# Neurospora crassa NADH-ubiquinone oxidoreductase 9.5 kDa subunit (nuo9.5)

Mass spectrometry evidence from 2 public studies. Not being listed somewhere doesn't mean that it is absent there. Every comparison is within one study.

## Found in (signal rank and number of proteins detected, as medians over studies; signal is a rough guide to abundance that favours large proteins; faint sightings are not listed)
* mycelium: rank 1800 of 3600 (1 study)
* conidia: rank 2000 of 3600 (1 study)
* cultured cells: rank 2400 of 3600 (1 study)